Pkn1 (Serine/threonine-protein kinase N1) in Mus musculus (entries 1 to 152 of 304)

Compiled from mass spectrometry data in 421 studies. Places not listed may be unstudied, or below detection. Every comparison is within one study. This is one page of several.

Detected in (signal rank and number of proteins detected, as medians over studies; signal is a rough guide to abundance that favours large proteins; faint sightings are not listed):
- cortical GFP-negative cells: rank 330 of 4700 (1 study)
- bone marrow neutrophils: rank 640 of 4000 (3 studies, 610 to 1000)
- γδT17 cells: rank 970 of 6100 (1 study)
- lymph node T cells: rank 1100 of 7000 (1 study)
- activated splenocytes: rank 940 of 5000 (1 study)
- mast cells: rank 1100 of 6600 (1 study)
- Th2 cells: rank 1100 of 7200 (2 studies, 920 to 1300)
- Th17 cells: rank 1000 of 6000 (1 study)
- lung neutrophils: rank 900 of 4000 (2 studies, 570 to 1200)
- induced regulatory T cells: rank 890 of 3800 (1 study)
- cytotoxic T cells: rank 1200 of 6600 (5 studies, 970 to 1600)
- blood basophils: rank 940 of 3700 (1 study)
- N9 microglia: rank 1300 of 6300 (1 study)
- B cells: rank 1200 of 6000 (3 studies, 1200 to 1400)
- glomeruli: rank 1600 of 9700 (1 study)
- primary neurons: rank 1500 of 9200 (1 study)
- MEF cells: rank 1200 of 5100 (1 study)
- bone marrow inflammatory monocytes: rank 1300 of 6700 (1 study)
- preosteoclasts: rank 1200 of 5600 (1 study)
- macrophages: rank 1200 of 5500 (2 studies, 1100 to 1400)
- spleen B cells: rank 1300 of 5900 (2 studies, 1200 to 1300)
- cortical astrocytes: rank 1300 of 6500 (1 study)
- bone marrow-derived macrophages: rank 1100 of 4300 (12 studies, middle half 940 to 1400)
- activated B cells: rank 1500 of 7800 (2 studies, 1200 to 1800)
- MutuDC cells: rank 1400 of 6400 (1 study)
- splenic CD4+ T cells: rank 720 of 1700 (1 study)
- neocortex: rank 1300 of 5100 (1 study)
- blood progenitor cells: rank 1600 of 8300 (1 study)
- peritoneal macrophages: rank 1600 of 6800 (1 study)
- immortalized bone marrow-derived macrophages: rank 1300 of 4400 (5 studies, 1200 to 2000)
- brain endothelial cells: rank 1500 of 6400 (2 studies, 520 to 2600)
- leukemia stem cells: rank 1500 of 6100 (2 studies, 1400 to 1600)
- cultured microglia: rank 1600 of 7000 (1 study)
- liver endothelial cells: rank 1200 of 4100 (1 study)
- thymus: rank 1800 of 7800 (3 studies, 930 to 2600)
- spinal cord macrophages: rank 1800 of 8400 (1 study)
- AML cells: rank 1500 of 5600 (1 study)
- CD4+ T cells: rank 1700 of 6600 (8 studies, middle half 1400 to 1800)
- bone marrow monocytes: rank 1300 of 4100 (1 study)
- T cells: rank 1600 of 6100 (3 studies, 1300 to 1800)
- liver sinusoidal endothelial cells: rank 1700 of 6500 (1 study)
- Hoxb8-derived macrophages: rank 1600 of 5100 (2 studies, 1400 to 1700)
- spleen: rank 1700 of 6300 (12 studies, middle half 1400 to 2200)
- synovial fluid cells: rank 1200 of 3100 (1 study)
- colon: rank 1900 of 7500 (5 studies, 950 to 2500)
- natural killer cells: rank 1500 of 4600 (2 studies, 1200 to 1700)
- microglia: rank 1700 of 6000 (9 studies, middle half 1600 to 2100)
- bEnd.3 cells: rank 1700 of 5300 (2 studies, 1400 to 1900)
- IMG microglial cells: rank 2000 of 7700 (2 studies, 1800 to 2200)
- testis: rank 1800 of 6600 (6 studies, 960 to 3500)
- RAW264.7 cells: rank 1600 of 5100 (4 studies, 1300 to 2000)
- Hoxb8-derived neutrophils: rank 1500 of 3900 (1 study)
- visceral adipose tissue: rank 2200 of 8700 (1 study)
- podocytes: rank 1800 of 5500 (2 studies, 1300 to 2200)
- pelvis: rank 1900 of 6100 (1 study)
- femur: rank 1900 of 6200 (1 study)
- CD8+ T cells: rank 1900 of 6500 (14 studies, middle half 1600 to 2300)
- lung: rank 1800 of 5700 (18 studies, middle half 1400 to 2500)
- embryonic cerebral cortex: rank 1900 of 6200 (2 studies, 1400 to 2300)
- embryo head: rank 2100 of 7400 (1 study)
- heart left ventricle: rank 1700 of 5000 (3 studies, 1500 to 2800)
- kidney glomerulus: rank 2300 of 8800 (1 study)
- bone marrow: rank 1900 of 6200 (3 studies, 1600 to 2500)
- peritoneal exudate cells: rank 1700 of 4700 (1 study)
- forearm bone: rank 2000 of 6400 (1 study)
- monocytic MDSCs: rank 1100 of 1900 (1 study)
- CGR8 cells: rank 2000 of 6000 (1 study)
- activated CD4+ T cells: rank 1800 of 4600 (2 studies, 1300 to 2200)
- T-cell blasts: rank 1700 of 4100 (1 study)
- forebrain: rank 2200 of 7600 (1 study)
- marginal zone B cells: rank 1800 of 4900 (1 study)
- splenic marginal zone B cells: rank 1800 of 4900 (1 study)
- pluripotent stem cells: rank 2200 of 7000 (1 study)
- naive CD8+ T cells: rank 1800 of 4700 (2 studies, 1600 to 2000)
- forebrain excitatory neurons: rank 1800 of 4700 (1 study)
- fibroblasts: rank 2400 of 7900 (1 study)
- Ba/F3 cells: rank 1900 of 5300 (2 studies)
- hematopoietic progenitor cells: rank 2200 of 6600 (1 study)
- cortical neurons (Mus musculus with West Nile virus): rank 1900 of 4800 (1 study)
- blood myeloid cells: rank 2100 of 6000 (1 study)
- brown adipose tissue: rank 1800 of 4700 (7 studies, 120 to 2600)
- NSC-34 cells: rank 2100 of 6300 (1 study)
- dorsal root ganglion macrophages: rank 1200 of 1900 (1 study)
- thoracic aorta: rank 2400 of 7900 (1 study)
- spleen T cells: rank 1600 of 3300 (1 study)
- peripheral nerve: rank 1500 of 2900 (1 study)
- 3T3-L1 adipocytes: rank 1500 of 3000 (1 study)
- ileum: rank 2200 of 6100 (1 study)
- bone marrow pro/pre-B cells: rank 1800 of 4200 (1 study)
- diaphragm: rank 2200 of 6100 (1 study)
- splenic red pulp macrophages: rank 2300 of 6400 (1 study)
- C2C12 cells: rank 2200 of 6100 (2 studies, 1900 to 2500)
- C2C12 myotubes: rank 1800 of 3800 (3 studies, 1700 to 2800)
- subcutaneous adipose tissue: rank 2300 of 6200 (2 studies, 2100 to 2500)
- colon epithelial cells: rank 2400 of 6800 (3 studies, 2000 to 3000)
- osteoclasts: rank 1700 of 3400 (1 study)
- pancreatic epithelial cells: rank 2200 of 5400 (1 study)
- BMA3.1A7 cells: rank 2200 of 5500 (1 study)
- glomerulus: rank 2100 of 5100 (4 studies, 1400 to 2600)
- preMegE bone marrow progenitors: rank 1900 of 4200 (1 study)
- J774A.1 cells: rank 2300 of 5900 (1 study)
- lineage-negative bone marrow cells: rank 1900 of 4000 (1 study)
- naive CD4+ T cells: rank 1900 of 3800 (3 studies, 910 to 2000)
- distal colon: rank 2400 of 6000 (1 study)
- muscle: rank 1800 of 3500 (2 studies, 1700 to 1900)
- bone marrow-derived dendritic cells: rank 1700 of 3200 (1 study)
- gonadal white adipocytes: rank 2700 of 7600 (1 study)
- proximal colon: rank 2400 of 5900 (1 study)
- lung tumor: rank 2200 of 5000 (2 studies, 1900 to 2500)
- peritoneal mast cells: rank 2200 of 4700 (1 study)
- glomerular endothelial cells: rank 2000 of 4000 (1 study)
- lens fiber cells: rank 1600 of 2400 (1 study)
- calvaria: rank 2200 of 4600 (1 study)
- hippocampal neurons: rank 2800 of 7300 (2 studies, 2100 to 3500)
- intestine: rank 2900 of 7600 (3 studies, 2200 to 3500)
- cerebral cortex: rank 2700 of 6500 (4 studies, 1400 to 3500)
- preCFU-E bone marrow progenitors: rank 2200 of 4400 (1 study)
- embryonic fibroblasts: rank 2700 of 6400 (18 studies, middle half 2600 to 3300)
- colon (Mus musculus with Citrobacter rodentium): rank 2300 of 4700 (1 study)
- cortical neurons: rank 2600 of 5800 (6 studies, 1700 to 3400)
- striatum: rank 2900 of 7200 (4 studies, 2400 to 3800)
- skeletal muscle: rank 2500 of 5200 (4 studies, 2000 to 3300)
- neuroblastoma tumor: rank 3200 of 8200 (2 studies, 2500 to 3800)
- small intestine: rank 2900 of 6900 (1 study)
- muscle stem cells: rank 2900 of 6900 (1 study)
- E0771 cells: rank 2700 of 6000 (1 study)
- right atrium: rank 2600 of 5500 (2 studies, 2400 to 2800)
- stomach: rank 3100 of 7700 (3 studies, 2600 to 3700)
- head: rank 2700 of 5800 (1 study)
- tibialis anterior muscle: rank 1900 of 3000 (1 study)
- mesangial cells: rank 2100 of 3500 (1 study)
- dorsal root ganglion: rank 3400 of 8800 (2 studies)
- left atrium: rank 2600 of 5300 (2 studies, 2500 to 2700)
- epididymal white adipose tissue: rank 2700 of 5500 (4 studies, 2400 to 3700)
- skin: rank 2700 of 5500 (2 studies, 1600 to 3800)
- pancreatic islets: rank 3100 of 7200 (4 studies, 2700 to 3700)
- soleus muscle: rank 2500 of 4800 (3 studies, 1800 to 3400)
- spinal cord stem cell cultures: rank 3200 of 7700 (1 study)
- primary myoblasts: rank 2800 of 6000 (1 study)
- sublingual gland: rank 2300 of 3900 (1 study)
- liver-recruited macrophages: rank 2500 of 4600 (1 study)
- submandibular gland: rank 2300 of 3900 (1 study)
- thalamus: rank 3500 of 8800 (1 study)
- cardiomyocytes: rank 2800 of 5800 (2 studies, 1800 to 3800)
- brain: rank 3100 of 6900 (17 studies, middle half 2800 to 3800)
- inhibitory forebrain neurons: rank 2300 of 3800 (1 study)
- BV-2 cells: rank 2900 of 6100 (4 studies, 1400 to 3500)
- kidney: rank 2900 of 6000 (15 studies, middle half 2600 to 3800)
- colon epithelium (Mus musculus with Citrobacter rodentium): rank 3000 of 6300 (1 study)
- B16 cells: rank 2800 of 5600 (1 study)
- adipose tissue: rank 3100 of 6500 (1 study)
- embryonic stem cells: rank 3000 of 6100 (13 studies, middle half 2400 to 3800)